# RPP1C, Large ribosomal subunit protein P1y, Arabidopsis thaliana

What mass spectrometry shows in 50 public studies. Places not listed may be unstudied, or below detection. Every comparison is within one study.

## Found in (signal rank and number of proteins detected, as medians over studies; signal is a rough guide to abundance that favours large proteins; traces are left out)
cell suspension culture: #670 of 4800 (1 study)
leaf: #560 of 2100 (7 studies, 260 to 1200)
mature pollen: #840 of 3700 (1 study)
whole plant: #950 of 4600 (5 studies, 250 to 5100)
root: #980 of 4800 (7 studies, 180 to 2200)
seed: #610 of 1400 (1 study)
shoot: #1200 of 5200 (4 studies, 760 to 3200)
rosette: #1300 of 4600 (2 studies, 1000 to 1500)
seedling: #1400 of 4300 (13 studies, middle half 880 to 1900)
leaf epidermis (Arabidopsis thaliana with Fusarium graminearum): #1500 of 3600 (1 study)
cultured cells: #1800 of 4700 (2 studies, 120 to 3400)
embryo: #1100 of 1900 (1 study)
leaf epidermis: #1600 of 3700 (1 study)

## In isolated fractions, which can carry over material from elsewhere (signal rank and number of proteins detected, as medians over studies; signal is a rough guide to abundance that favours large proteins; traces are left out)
cell suspension culture, soluble fraction: #32 of 6000 (1 study)
hypocotyl, membranes: #190 of 910 (1 study)
leaf, cell wall: #340 of 2300 (1 study)
leaf, membranes: #360 of 2000 (2 studies, 240 to 480)
hypocotyl, cytosol: #730 of 2900 (1 study)
inflorescence, nuclei-enriched extract: #850 of 3200 (1 study)
root, plasma membrane: #1100 of 4800 (1 study)

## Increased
gun1-101 clpc1 double mutant (20 days) vs wild type (11 days), in seedlings of Arabidopsis thaliana Col-0: 2.2x (n=3)
72 h white light vs 0 h (etiolated), in whole seedlings of Arabidopsis thaliana Col-0 grown 3 days in the dark: 1.7x (n=3)
96 h white light vs 0 h (etiolated), in whole seedlings of Arabidopsis thaliana Col-0 grown 3 days in the dark: 2x (n=3)
150 mM NaCl for 2 days vs untreated, in Col-0, in seedlings of Arabidopsis thaliana Col-0: 2x (n=3)
48 h phosphate resupply vs continued phosphate starvation, in shoots of Arabidopsis thaliana seedlings: 2x (n=4)

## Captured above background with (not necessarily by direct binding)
SPL-GFP anti-GFP pull-down vs input, in anti-GFP pull-downs from nuclear extracts of induced inflorescences of Arabidopsis thaliana pSPL:SPL-GFP pAP1:AP1-GR ap1 cal plants at 9 days after induction vs nuclear extracts of induced inflorescences of Arabidopsis thaliana pSPL:SPL-GFP pAP1:AP1-GR ap1 cal plants at 9 days after induction: 4.6x (n=4)